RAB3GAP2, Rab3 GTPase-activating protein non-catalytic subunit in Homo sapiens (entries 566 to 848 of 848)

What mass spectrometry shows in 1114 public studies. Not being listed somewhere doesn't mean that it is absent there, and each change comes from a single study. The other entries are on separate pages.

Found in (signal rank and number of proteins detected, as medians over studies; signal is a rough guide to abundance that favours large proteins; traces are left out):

• bone marrow mesenchymal progenitor cells	rank 2000 of 3500 (1 study)
• parietal cortex	rank 2000 of 3700 (1 study)
• HD-MB03 cells	rank 2200 of 4300 (2 studies)
• HGEK-16 gingival keratinocytes	rank 1900 of 3100 (1 study)
• adipose-derived stem cells	rank 1900 of 3100 (1 study)
• neutrophils	rank 1900 of 3100 (4 studies, 1500 to 2100)
• QH cells	rank 2000 of 3500 (1 study)
• cardiac fibroblasts	rank 1700 of 2400 (1 study)
• occipital cortex	rank 2100 of 3800 (1 study)
• peripheral blood AML blasts	rank 2500 of 5500 (1 study)
• neurons	rank 2600 of 5800 (1 study)
• PEER cells	rank 2000 of 3400 (1 study)
• HCT-15 cells	rank 2500 of 5400 (1 study)
• Caki-2 cells	rank 1900 of 3300 (1 study)
• colorectal adenoma	rank 2500 of 5200 (2 studies, 2200 to 2700)
• oral squamous cell carcinoma	rank 2300 of 4600 (1 study)
• 2102Ep cells	rank 1900 of 3200 (1 study)
• CaOV3 cells	rank 2400 of 5000 (1 study)
• VCaP cells	rank 2900 of 7100 (1 study)
• HEK293A cells	rank 2300 of 4400 (1 study)
• nasal epithelium ALI culture (Homo sapiens with Severe acute respiratory syndrome coronavirus 2)	rank 2200 of 4300 (1 study)
• right atrium	rank 2500 of 5200 (2 studies, 2300 to 2600)
• HSB-2 cells	rank 2000 of 3300 (1 study)
• BLM cells	rank 3000 of 7700 (1 study)
• low-density neutrophils	rank 1900 of 3100 (1 study)
• pelvis	rank 2500 of 5400 (1 study)
• paraganglioma	rank 2000 of 3500 (1 study)
• SK-MEL-147 cells	rank 3100 of 8000 (1 study)
• LS174T cells	rank 2700 of 6000 (1 study)
• nasal epithelium ALI culture	rank 2300 of 4300 (1 study)
• frontal lobe	rank 1900 of 2900 (1 study)
• H4 cells	rank 2500 of 5100 (1 study)
• HMC3 cells	rank 3200 of 8100 (2 studies, 2100 to 4300)
• BE(2)-C cells	rank 3000 of 7400 (1 study)
• skeletal muscle fibers	rank 2000 of 3200 (1 study)
• PEO1 cells	rank 2800 of 6300 (1 study)
• LPS141 cells	rank 2900 of 6600 (1 study)
• leukemic stem/progenitor cells	rank 3100 of 7800 (1 study)
• peripheral blood leukocytes	rank 2300 of 4100 (1 study)
• ileum	rank 2100 of 3500 (1 study)
• kidney tubules	rank 2500 of 5000 (1 study)
• ALL-SIL cells	rank 2000 of 3300 (1 study)
• HEK293 Flp-In cells	rank 3300 of 8400 (1 study)
• CCRF-CEM cells	rank 2200 of 3600 (1 study)
• PeTa cells	rank 2200 of 3700 (1 study)
• cytotrophoblast progenitor cells	rank 1900 of 2900 (1 study)
• thoracic aorta	rank 3000 of 6800 (1 study)
• epidermis of skin equivalent	rank 2200 of 3700 (1 study)
• brainstem organoids	rank 2000 of 3000 (1 study)
• patient-derived glioblastoma cells	rank 2300 of 4100 (1 study)
• brain organoids (Homo sapiens with Oropouche virus)	rank 2700 of 5200 (1 study)
• bronchoalveolar lavage fluid	rank 2500 of 4600 (1 study)
• subcutaneous adipose tissue	rank 2300 of 3900 (3 studies, 1200 to 3800)
• P12-ICHIKAWA cells	rank 2100 of 3300 (1 study)
• coronary artery endothelial cells	rank 2600 of 4800 (2 studies, 2000 to 3200)
• naive pluripotent stem cells	rank 2500 of 4300 (1 study)
• cardiac organoids	rank 2700 of 5000 (2 studies, 1800 to 3500)
• MCF7-TR cells	rank 2100 of 3100 (1 study)
• mobilized peripheral blood CD34+ cells	rank 3400 of 8300 (1 study)
• HepAD38 cells	rank 2500 of 4400 (1 study)
• colorectal tumor	rank 3000 of 6100 (3 studies, 2500 to 4200)
• HEK293T cells (Homo sapiens with Severe acute respiratory syndrome coronavirus 2)	rank 2700 of 5200 (1 study)
• 143B cells	rank 2500 of 4500 (1 study)
• pluripotent stem cells	rank 2800 of 5600 (1 study)
• high-grade glioma	rank 2600 of 4600 (1 study)
• internal thoracic artery endothelial cells	rank 2100 of 3000 (1 study)
• exocrine pancreas	rank 2900 of 5800 (2 studies, 2500 to 3300)
• NCI-H1650 cells	rank 2200 of 3300 (1 study)
• glioblastoma stem cells	rank 2200 of 3400 (1 study)
• left ventricle	rank 2900 of 5600 (4 studies, 1400 to 3200)
• H1299 cells	rank 3300 of 7300 (3 studies, 1800 to 3600)
• jejunal enteroids	rank 3200 of 6700 (1 study)
• skull	rank 2500 of 4200 (2 studies, 2300 to 2800)
• CD34+ bone marrow cells	rank 2500 of 4100 (1 study)
• Expi293F cells	rank 2300 of 3400 (1 study)
• skin tumor	rank 3100 of 6500 (1 study)
• NCI-H2030 cells	rank 2900 of 5600 (2 studies, 2800 to 3100)
• carotid atherosclerotic plaque	rank 2600 of 4400 (1 study)
• C-28/I2 cells	rank 2400 of 3800 (1 study)
• A375R cells	rank 3000 of 5600 (1 study)
• primary hepatocytes	rank 2900 of 5400 (2 studies, 2800 to 3000)
• jejunal enterocytes	rank 3100 of 6200 (1 study)
• SW480 and SW620 cells	rank 2400 of 3700 (1 study)
• CuFi-5 cells	rank 2400 of 3700 (1 study)
• Merkel cell carcinoma xenograft tumor (Homo sapiens with Mus musculus)	rank 4200 of 11000 (1 study)
• A549-ACE2 cells (Homo sapiens with Severe acute respiratory syndrome-related coronavirus)	rank 3000 of 5700 (1 study)
• SEM cells	rank 3600 of 8100 (1 study)
• SK-MEL-2 cells	rank 3300 of 6600 (1 study)
• prostate cancer cells	rank 3700 of 8400 (2 studies, 3200 to 4200)
• A1847 cells	rank 2700 of 4400 (1 study)
• myocardium	rank 3200 of 6000 (1 study)
• thyroid gland	rank 2600 of 4100 (2 studies, 2500 to 2800)
• occipital artery	rank 2700 of 4200 (1 study)
• KM12 cells	rank 3100 of 5500 (2 studies, 2200 to 4000)
• choroid plexus organoids	rank 3300 of 6300 (1 study)
• BeWo b30 cells	rank 2700 of 4000 (1 study)
• tonsil	rank 3000 of 5000 (1 study)
• BT40 cells	rank 2900 of 4600 (1 study)
• heart	rank 2800 of 4200 (1 study)
• UM-UC-3 cells	rank 3100 of 5200 (1 study)
• jejunal mucosa	rank 3500 of 6400 (1 study)
• colon cancer cells	rank 3500 of 6100 (1 study)
• EBC-1 cells	rank 3700 of 7100 (1 study)
• RH36 cells	rank 2900 of 4300 (1 study)
• bile duct	rank 3000 of 4600 (1 study)
• KM12SM cells	rank 3700 of 6700 (1 study)
• SK-N-BE(2)-C cells	rank 3100 of 4700 (1 study)
• anterior lens capsule	rank 3400 of 5500 (1 study)
• LGG275 astrocytoma cells	rank 3400 of 5300 (1 study)
• KM12C cells	rank 4200 of 6800 (1 study)
• VL-17A cells	rank 4100 of 6100 (1 study)
• Ishikawa cells	rank 4700 of 6800 (1 study)

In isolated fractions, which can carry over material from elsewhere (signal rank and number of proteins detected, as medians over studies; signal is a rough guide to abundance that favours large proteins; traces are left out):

• SHEP21N cells, membranes	rank 180 of 3200 (1 study)
• angular gyrus, sarkosyl-insoluble fraction	rank 350 of 7500 (1 study)
• K562 cells, lysosomal insoluble fraction	rank 290 of 3600 (1 study)
• fetal cortex cerebroids, insoluble extracellular matrix fraction	rank 250 of 2500 (1 study)
• Huh7 cells, cytoplasm	rank 450 of 5700 (1 study)
• spinal cord, synaptoneurosomes	rank 440 of 5500 (1 study)
• HEK293T cells, lysosomes	rank 320 of 2700 (1 study)
• ARH-77 cells, cell surface	rank 340 of 2500 (1 study)
• fibroblasts, cytosol	rank 540 of 6100 (1 study)
• cerebral cortex, synaptoneurosomes	rank 520 of 5400 (1 study)
• L363 cells, cell surface	rank 390 of 3000 (1 study)
• fibroblasts, cytosol (Homo sapiens with Murine respirovirus)	rank 570 of 5900 (1 study)
• RT4 cells, amyloid fraction	rank 280 of 1300 (1 study)
• MDA-MB-231 cells, sheddome supernatant	rank 400 of 2100 (1 study)
• plasma cells, cell surface	rank 540 of 3500 (1 study)
• HepG2 cells, mitochondria	rank 400 of 1700 (1 study)
• RPMI 8226 cells, cell surface	rank 550 of 2900 (2 studies, 320 to 780)
• AMO-1 cells, cell surface	rank 530 of 2600 (1 study)
• rhabdomyosarcoma cells, membranes	rank 720 of 4500 (1 study)
• retinal pigment epithelium, mitochondria-enriched fraction	rank 700 of 4100 (1 study)
• K562 cells, NP-40-soluble fraction	rank 820 of 5400 (1 study)
• ASC52telo cells, extracellular vesicles	rank 680 of 3700 (1 study)
• fibroblasts, organelles (Homo sapiens with Murine respirovirus)	rank 930 of 6700 (1 study)
• fibroblasts, organelles	rank 970 of 6700 (1 study)
• Expi293F cells, extracellular vesicles	rank 650 of 2900 (1 study)
• pancreatic ductal adenocarcinoma cells, secretome	rank 680 of 3100 (1 study)
• brain, sarkosyl-insoluble fraction	rank 620 of 2500 (1 study)
• angular gyrus, Sarkosyl-soluble fraction	rank 830 of 4000 (1 study)
• HEK293 cells, cytosol	rank 810 of 3500 (1 study)
• N/TERT keratinocytes, cell surface	rank 730 of 2800 (1 study)
• PC-3 cells, extracellular vesicles	rank 830 of 3600 (1 study)
• LNCaP cells, extracellular vesicles	rank 890 of 3800 (1 study)
• iPSC-derived cortical neurons, insoluble fraction	rank 860 of 3200 (1 study)
• HEK293T cells, REEP5-positive ER membrane vesicles	rank 990 of 3700 (1 study)
• HBEC34-KT cells, culture medium	rank 1200 of 5000 (1 study)
• cerebral cortex, microvessels	rank 1400 of 6100 (1 study)
• HEK293T cells, microsomes	rank 1600 of 6400 (1 study)
• foreskin fibroblasts, cytoplasm	rank 1700 of 5900 (1 study)
• IMR-90 cells, insoluble fraction	rank 2000 of 7300 (1 study)
• metastatic melanoma tissue, extracellular vesicles	rank 1800 of 6000 (1 study)
• fibroblasts, nucleus (Homo sapiens with Murine respirovirus)	rank 1900 of 6600 (1 study)
• fibroblasts, nucleus	rank 1900 of 6600 (1 study)

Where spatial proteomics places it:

• cytosol	U2OS cells, NCI-H1568 cells, NCI-H1975 cells, NCI-H2009 cells, NCI-H727 cells, THP-1 cells

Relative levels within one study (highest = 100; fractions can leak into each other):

• HCC38 cells 100, HCC1419 cells 72, BT-20 cells 71, MDA-MB-157 cells 71, down to CAL-51 cells 47
• BEL-1 cells cell surface 100, BV-173 cells cell surface 100, KOPN-8 cells cell surface 84, SUP-B15 cells cell surface 73, down to RS4;11 cells cell surface 40
• MM6 cells 100, THP-1 cells 95, Mono-Mac-6 cells 95, SIG-M5 cells 94, down to NB4 cells 37
• SH-4 cells 100, SK-MEL-3 cells 91, A375 cells 70, RPMI-7951 cells 67, down to SK-MEL-1 cells 42
• COR-L24 cells 100, TT cells 98, KYSE-270 cells 68, SU.86.86 cells 38
• fractions of trophectoderm stem cells: whole 100, nanovesicles 63, extracellular vesicles 41
• SK-N-AS cells 100, CAL-33 cells 73, HEK293T cells 62, Jurkat cells 35
• RPE1 cells 100, HEK293T cells 90, U2OS cells 64, HCT116 cells 56
• SNU-182 cells 100, Hep3B cells 91, PLC/PRF/5 cells 81, SNU-387 cells 81, down to HLE cells 25
• K562 cells 100, NCI-H1975 cells 89, A431 cells 86, NCI-H2030 cells 75, down to Jurkat cells 45
• Panc 10.05 cells 100, AsPC-1 cells 87, PANC-1 cells 68, SW1990 cells 66, down to MIA PaCa-2 cells 42
• SNU-182 cells 100, Hep3B cells 91, PLC/PRF/5 cells 81, SNU-387 cells 80, down to HLE cells 25
• KURAMOCHI cells 100, OVSAHO cells 98, A2780 cells 92, NIH:OVCAR-3 cells 86, down to IGROV1 cells 20

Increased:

• SARS-CoV-2 infection (24 h) vs mock [human Calu-3 cells]: 1.4-fold (n=3)
• neoplastic parenchyma vs histologically healthy acinar parenchyma [microdissected parenchymal regions of pancreas from pancreatic ductal adenocarcinoma patients]: 1.7-fold (n=9)
• MG132 vs DMSO in cysteine-free medium [human HEK293T cells]: 1.6-fold (n=4)
• Ngn2-induced neurons (18 days) vs hiPSCs [human hiPSC-derived Ngn2-induced neurons vs human hiPSCs]: 1.6-fold (n=2)
• ATG12 knockout vs wild type [human H9 embryonic stem cell-derived induced neurons at day 20 of differentiation]: 1.4-fold (n=4)
• TNFα and IL-1β stimulation (14 days) vs unstimulated [small extracellular vesicles from the supernatant of human iPSC-derived astrocytes]: 2.5-fold (n=5)
• day 60 vs day 5 of maturation, cTnC D65A mutant [human iPSC-derived cardiomyocytes]: 2.3-fold (n=3)
• ATP6V1E1 knockdown vs non-targeting control [lysosomes isolated by Lyso-IP from human K562 CRISPRi cells (total lysosomal extract)]: 1.6-fold (n=3)
• hepatocellular carcinoma tumor vs adjacent non-tumor tissue [liver tissue from patients with hepatocellular carcinoma]: 2.2-fold (n=124)
• day 15 of differentiation vs day 0, wild type [human LUHMES cells differentiated towards neurons in culture]: 2.2-fold (n=3)
• CPYPP (10 µM, 24 h) vs untreated [human MDA-MB-435 cells]: 1.6-fold (n=2)
• acinar cell carcinoma vs normal [formalin-fixed paraffin-embedded pancreas tissue from people]: 1.5-fold (n=9)
• pancreatoblastoma vs normal [formalin-fixed paraffin-embedded pancreas tissue from people]: 1.5-fold (n=9)
• pancreatic ductal adenocarcinoma vs normal [formalin-fixed paraffin-embedded pancreas tissue from people]: 1.8-fold (n=9)
• day 59 duct-like organoids vs day 13 pancreatic progenitors [pancreatic cells differentiated in vitro from human embryonic stem cell line HUES8]: 1.4-fold (n=3)
• 5 uM brequinar (7 days) vs DMSO [human PaTu-8902 pancreatic cancer cells]: 1.3-fold (n=3)
• chronic vs acute stimulation at day 6 [in vitro stimulated primary human T cells]: 2.2-fold (n=3)
• TNF plus Smac mimetic plus IDN-6556 (7 h) vs untreated [culture supernatant of human U937 cells]: 2.4-fold (n=4)
• IDN-6556 added to TNF plus Smac mimetic (7 h) [culture supernatant of human U937 cells]: 2.1-fold (n=4)

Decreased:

• 22Rv1 prostate cancer cells vs benign RWPE-1 cells, both in MEM [human 22Rv1 prostate cancer cells vs human RWPE-1 benign prostate epithelial cells]: 2-fold (n=3)
• PRDX6 knockdown vs control siRNA [human A549 lung carcinoma cells]: 1.6-fold (n=3)
• Alzheimer's disease vs age-matched controls [angular gyrus of human brain, sarkosyl-insoluble fraction]: 2-fold (n=44)
• adipogenic differentiation (14 days) vs undifferentiated [human bone marrow-derived mesenchymal stromal cells expanded in culture]: 2-fold (n=5)
• BT-549 triple-negative breast cancer cells vs non-tumorigenic MCF-10A cells [human BT-549 breast cancer cells vs human MCF-10A breast epithelial cells]: 2.3-fold (n=9)
• 30 days of differentiation vs undifferentiated stem cells [human neocortex-derived neuroepithelial stem cell cultures]: 1.6-fold (n=3)
• 60 days of differentiation vs undifferentiated stem cells [human neocortex-derived neuroepithelial stem cell cultures]: 1.6-fold (n=3)
• 120 days of differentiation vs undifferentiated stem cells [human neocortex-derived neuroepithelial stem cell cultures]: 1.6-fold (n=2)
• cerebral amyloid angiopathy vs non-demented controls (Braak 0-3) [frontal cortex tissue homogenates from human donors]: 2.1-fold (n=5)
• CB039 (24 h) vs DMSO [human HCT-116 colon cancer cells]: 1.5-fold (n=4)
• indisulam (24 h) vs DMSO [human HCT116 cells]: 2-fold (n=6)
• LYSET knockout vs wild type [lysosomes purified from human HEK293T cells]: 1.9-fold (n=3)
• day 7 vs day 0 of differentiation [human imBMEP-A immortalized bone marrow erythroid progenitor cells]: 2.7-fold (n=8)
• day 4 vs day 0 of neuronal differentiation [H9 human embryonic stem cells differentiating into induced neurons by NGN2 induction]: 1.4-fold (n=2)
• day 6 vs day 0 of neuronal differentiation [H9 human embryonic stem cells differentiating into induced neurons by NGN2 induction]: 1.4-fold (n=2)
• day 10 vs day 0 of neuronal differentiation [H9 human embryonic stem cells differentiating into induced neurons by NGN2 induction]: 1.3-fold (n=2)
• day 12 vs day 0 of neuronal differentiation [H9 human embryonic stem cells differentiating into induced neurons by NGN2 induction]: 1.4-fold (n=2)
• day 4 of differentiation vs day 0 iPSCs [human Ff-I01 iPSCs differentiated into hepatocyte-like cells in 2D culture]: 1.4-fold (n=2)
• day 7 of differentiation vs day 0 iPSCs [human Ff-I01 iPSCs differentiated into hepatocyte-like cells in 2D culture]: 2.2-fold (n=3)
• day 9 of differentiation vs day 0 iPSCs [human Ff-I01 iPSCs differentiated into hepatocyte-like cells in 2D culture]: 2-fold (n=3)
• day 11 of differentiation vs day 0 iPSCs [human Ff-I01 iPSCs differentiated into hepatocyte-like cells in 2D culture]: 2.1-fold (n=3); this study has 3 more such comparisons
• chronic BRAF-inhibitor resistant vs parental, both DMSO-treated [human K029A melanoma cells]: 1.3-fold (n=3)
• differentiation day 1 (24 h) vs proliferating myoblasts (day -1) [immortalized human KM155C25 skeletal muscle satellite cells]: 1.3-fold (n=3)
• LNCaP prostate cancer cells vs benign RWPE-1 cells, both in MEM [human LNCaP prostate cancer cells vs human RWPE-1 benign prostate epithelial cells]: 2.1-fold (n=3)
• CL1-5 cell line vs CL1-0 cell line [membrane proteins from human lung adenocarcinoma cell lines]: 1.8-fold (n=3)
• retinoic acid in 10% FBS for 6 days vs undifferentiated [human SH-SY5Y neuroblastoma cells]: 1.5-fold (n=3)
• oxaliplatin vs untreated, both with scramble siRNA [human SW620 colorectal cancer cells]: 6.5-fold (n=3)
• reconditioning with whole blood vs decellularized [tissue-engineered human veins]: 1.4-fold (n=15)

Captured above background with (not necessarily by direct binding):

• TurboID-PARP7 pull-down vs parental cells without TurboID [streptavidin pull-downs of biotinylated proteins from human HAP1 cells]: 5.6-fold (n=3)
• anti-Protrudin immunoprecipitation vs no-antibody control [immunoprecipitates from DSP-crosslinked human HCT116 cells]: quantified only in Protrudin IP (n=3)
• BirA*-FLAG-HDLBP induced (doxycycline) vs uninduced, both with biotin [streptavidin pull-downs of biotinylated proteins from human HEK293 Flp-In T-REx cells carrying BirA*-FLAG-HDLBP]: quantified only in HDLBP BioID (n=2)
• TurboID-SCAPER pull-down vs untagged cells, both with combretastatin A4 [streptavidin pull-downs of biotinylated proteins from human Flp-In T-REx HEK293 cells]: 3.5-fold (n=2)
• BioID2-RPA1 pull-down vs parental cells without bait, untreated [streptavidin pull-downs of biotinylated proteins from human HEK293 Flp-In T-REx cells]: quantified only in RPA1 untreated (n=3)
• BioID2-RPA3 pull-down vs parental cells without bait, untreated [streptavidin pull-downs of biotinylated proteins from human HEK293 Flp-In T-REx cells]: quantified only in RPA3 untreated (n=3)
• APEX2-ULK1 vs APEX2 alone, both with non-targeting siRNA [APEX2 proximity-labelling streptavidin pull-downs from human HEK293 Flp-In T-REx cells]: 4.1-fold (n=3)
• HA-miniTurboID-DPP9 S730A pull-down vs cells without bait, both with thapsigargin [streptavidin pull-downs of biotinylated proteins from human HEK293 DPP9 knockout Flp-In T-REx cells]: 6.1-fold (n=2)
• TurboID-NUDT5 vs TurboID-GFP [streptavidin pull-downs from human HEK293 Flp-In cells expressing doxycycline-induced TurboID-NUDT5, grown with adenosine and biotin vs streptavidin pull-downs from human HEK293 Flp-In cells expressing doxycycline-induced TurboID-GFP, grown with adenosine and biotin]: 2.6-fold (n=3)
• HA-CCDC127 pull-down vs mock, both in FAM136A knockout cells [anti-HA immunoprecipitates from human HEK293 Flp-In T-REx FAM136A knockout cells grown on glucose]: quantified only in HA-CCDC127 (n=4)
• BirA*-LSD1 pull-down vs BirA*-NLS [streptavidin pull-downs from human HEK293T cells transiently expressing BirA* fusion proteins]: 2.7-fold (n=3)
• HDAC1-BirA* pull-down vs BirA*-NLS [streptavidin pull-downs from human HEK293T cells transiently expressing BirA* fusion proteins]: 3.9-fold (n=3)
• BirA*-CoREST1 pull-down vs BirA*-NLS [streptavidin pull-downs from human HEK293T cells transiently expressing BirA* fusion proteins]: 2.6-fold (n=3)
• FLAG-GABARAPL1 pull-down vs control [anti-FLAG pull-downs from human HEK293T cells]: 250-fold (n=2)
• ARL6IP1-FAM134B heterodimer (V1-ARL6IP1/V2-FAM134B) pull-down vs Venus control [GFP-Trap pull-downs from human HEK293T cells transiently expressing split-Venus constructs]: 2-fold (n=3)
• FAM134C homodimer pull-down vs Venus fragments alone [anti-GFP pull-downs from human HEK293T cells transiently expressing split-Venus fragments]: 3.2-fold (n=3)
• BioID2-LRRK2 pull-down vs BioID2 tag alone [BioID2 streptavidin pull-downs from human HEK293T cells]: 4.9-fold (n=9)
• AIFM1-HA pull-down vs mock [anti-HA pull-downs from human HEK293T AIFM1 knockout cells]: quantified only in AIFM1-HA (n=4)
• IRE1α-TurboID vs V5-TurboID control, both with DMSO [streptavidin pull-downs of biotinylated proteins from human HMC-1.2 mast cell leukemia cells expressing IRE1α-TurboID vs streptavidin pull-downs of biotinylated proteins from human HMC-1.2 mast cell leukemia cells expressing V5-TurboID]: 14-fold (n=3)
• IRE1α-TurboID vs V5-TurboID control, both with tunicamycin [streptavidin pull-downs of biotinylated proteins from human HMC-1.2 mast cell leukemia cells expressing IRE1α-TurboID vs streptavidin pull-downs of biotinylated proteins from human HMC-1.2 mast cell leukemia cells expressing V5-TurboID]: 6-fold (n=3)
• IRE1β-TurboID vs V5-TurboID control, both with DMSO [streptavidin pull-downs of biotinylated proteins from human HMC-1.2 mast cell leukemia cells expressing IRE1β-TurboID vs streptavidin pull-downs of biotinylated proteins from human HMC-1.2 mast cell leukemia cells expressing V5-TurboID]: 11-fold (n=3)
• IRE1β-TurboID vs V5-TurboID control, both with tunicamycin [streptavidin pull-downs of biotinylated proteins from human HMC-1.2 mast cell leukemia cells expressing IRE1β-TurboID vs streptavidin pull-downs of biotinylated proteins from human HMC-1.2 mast cell leukemia cells expressing V5-TurboID]: 3.7-fold (n=3)
• EV RNA-tagged pull-down vs control, 3 h co-incubation [RNA-binding protein pull-downs from human Jurkat T cells co-incubated with EVs from RBE cells]: 3.6-fold (n=3)
• EV RNA-tagged pull-down vs control, 5 h co-incubation [RNA-binding protein pull-downs from human Jurkat T cells co-incubated with EVs from RBE cells]: 4.3-fold (n=3)
• NDP52 IP vs control IP, both irradiated [human Group 3 medulloblastoma cells]: 2-fold (n=3)
• IFNAR1-TurboID vs Lyn11-GFP-TurboID, both with IFN-α2 for 20 min [streptavidin pull-downs of biotinylated proteins from human MRC-5/hTERT lung fibroblasts expressing TurboID fusions]: quantified only in IFNAR1 20 min (n=3)
• IFNAR1-TurboID vs Lyn11-GFP-TurboID, both with IFN-α2 for 60 min [streptavidin pull-downs of biotinylated proteins from human MRC-5/hTERT lung fibroblasts expressing TurboID fusions]: quantified only in IFNAR1 60 min (n=3)
• IFNAR2-TurboID vs Lyn11-GFP-TurboID, no IFN-α2 [streptavidin pull-downs of biotinylated proteins from human MRC-5/hTERT lung fibroblasts expressing TurboID fusions]: quantified only in IFNAR2 0 min (n=3)
• IFNAR2-TurboID vs Lyn11-GFP-TurboID, both with IFN-α2 for 20 min [streptavidin pull-downs of biotinylated proteins from human MRC-5/hTERT lung fibroblasts expressing TurboID fusions]: quantified only in IFNAR2 20 min (n=3)
• IFNAR2-TurboID vs Lyn11-GFP-TurboID, both with IFN-α2 for 60 min [streptavidin pull-downs of biotinylated proteins from human MRC-5/hTERT lung fibroblasts expressing TurboID fusions]: quantified only in IFNAR2 60 min (n=3)
• BirA-KINDLIN3 vs wild type, both with biotin [streptavidin pull-downs from human NB4 promyelocytic leukemia cells differentiated with ATRA for 7 days]: quantified only in BirA-KINDLIN3 + biotin (n=3)
• HSP27 immunoprecipitation vs beads-only control [anti-HSP27 immunoprecipitations from human PC-3 prostate cancer cells]: 5-fold (n=3)
• HILPDA-TurboID pull-down vs NES-TurboID pull-down [streptavidin pull-downs from human RCC4 clear cell renal carcinoma cells expressing TurboID fusions]: 4.1-fold (n=2)
• NS4A BioID vs negative control [BioID proximity-labelled proteins from human T-REx HEK293 cells]: 11-fold (n=4)
• APEX2-ULK1 wild type vs APEX2 alone, both tethered to mitochondria [APEX2 proximity-labelling streptavidin pull-downs from human U2OS Flp-In T-REx cells expressing mitochondria-anchored FRB-FIS1]: 3.9-fold (n=3)

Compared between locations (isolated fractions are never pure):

• milk fat globule membrane fraction vs intact milk fat globules [washed milk fat globules from human breast milk]: 4.8-fold higher (n=12)
• nucleus vs cytosol, resting cells [Homo sapiens CD4+ T cells]: 2.6-fold lower (n=3)
• membrane/organelle fraction vs cytosol, resting cells [Homo sapiens CD4+ T cells]: 1.8-fold lower (n=3)
• nucleus vs cytoplasm in mock-infected cells [Homo sapiens cultured cells]: 19-fold lower (n=4)
• embryonic stem cells vs foreskin fibroblasts [Homo sapiens]: 2-fold lower (n=3)
• fibroblastic foci vs IPF alveoli [laser-capture microdissected formalin-fixed lung tissue from humans]: 5.3-fold higher (n=12)
• nuclear vs cytoplasmic fraction, mock-infected [Homo sapiens foreskin fibroblasts]: 4.1-fold lower (n=3)
• nuclear fraction vs cytoplasmic fraction [Homo sapiens HEK293F cells]: 2-fold lower (n=4)
• hepatic stellate cells vs hepatocytes [Homo sapiens]: 2.2-fold higher (n=3)
• HLE cells vs PH5CH hepatocytes [Homo sapiens]: 1.8-fold lower (n=3)
• HT-29 cells vs iPSCs [Homo sapiens]: 1.4-fold lower (n=3)
• neurites vs somata, wild-type ZNF804A [Homo sapiens iPSC-derived cortical neurons]: 1.8-fold higher (n=5)
• 30,000 g pellet vs 10,000 g pellet [extracellular vesicles from conditioned medium of human Jurkat cells]: 1.7-fold higher (n=3)
• KURAMOCHI vs CAOV3 cells [Homo sapiens]: 1.5-fold higher (n=6)
• islets vs exocrine tissue, non-pregnant [Homo sapiens]: 1.9-fold higher (n=6)
• extracellular vesicles vs whole cell lysate [Homo sapiens trophectoderm stem cells]: 2.3-fold lower (n=6)

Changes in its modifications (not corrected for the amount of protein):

• K493 acetylation (Q9H2M9): MS-275 (3 µM, 24 h) vs untreated [human HAP1 cells]: 1.7-fold higher (n=3)
• S31 phosphorylation (Q9H2M9): 30 min anti-IgM stimulation vs unstimulated, both with DMSO solvent [human BL-2 Burkitt lymphoma cells]: 1.6-fold higher (n=2)
• S31 phosphorylation (Q9H2M9): 10% serum (10 min) vs untreated [human cardiac myocytes (HCM) in culture]: 3.7-fold higher (n=4)
• S450 phosphorylation (Q9H2M9): RICTOR shRNA vs scrambled shRNA, both not irradiated [human ACHN kidney cancer cells with RICTOR shRNA vs human ACHN kidney cancer cells with scrambled shRNA]: 2.2-fold higher (n=4)
• S450 phosphorylation (Q9H2M9): RICTOR shRNA vs scrambled shRNA, both after ionizing irradiation [human ACHN kidney cancer cells with RICTOR shRNA vs human ACHN kidney cancer cells with scrambled shRNA]: 2.4-fold higher (n=4)
• S450 phosphorylation (Q9H2M9): 10% serum (10 min) vs untreated [human BT-474 cells]: 1.8-fold higher (n=4)
• S450 phosphorylation (Q9H2M9): 10% serum (10 min) vs untreated [human cardiac myocytes (HCM) in culture]: 2.3-fold higher (n=4)
• S450 phosphorylation (Q9H2M9): 10% serum (10 min) vs untreated [human DLD-1 cells]: 1.5-fold higher (n=4)
• S450 phosphorylation (Q9H2M9): Salmonella infection (30 min) vs uninfected [human HCT116 cells]: 6.7-fold higher (n=3)
• S450 phosphorylation (Q9H2M9): Salmonella infection (2 h) vs uninfected [human HCT116 cells]: 4-fold higher (n=3)
• S450 phosphorylation (Q9H2M9): USP7 inhibitor (2 h) vs untreated [human retinal pigment epithelial cells]: 1.4-fold higher (n=3)
• S450 phosphorylation (Q9H2M9): USP7 inhibitor (4 h) vs untreated [human retinal pigment epithelial cells]: 1.3-fold higher (n=2)
• S450 phosphorylation (Q9H2M9): okadaic acid vs untreated [human retinal pigment epithelial cells]: 3.1-fold higher (n=3)
• S455 phosphorylation (Q9H2M9): vvDD-IL2 vaccinia virus infection vs mock [human PANC-1 pancreatic carcinoma cells]: 1.5-fold higher (n=4)
• S916 phosphorylation (Q9H2M9): 30 min anti-IgM stimulation vs unstimulated, both with DMSO solvent [human BL-2 Burkitt lymphoma cells]: 2.1-fold higher (n=2)
• S916 phosphorylation (Q9H2M9): vvDD-IL2 vaccinia virus infection vs mock [human PANC-1 pancreatic carcinoma cells]: 2.8-fold higher (n=4)
• T42 phosphorylation (Q9H2M9): CRP-XL (10 µg/ml, 5 min) vs resting [washed blood platelets from healthy adult volunteers]: 1.7-fold higher (n=5)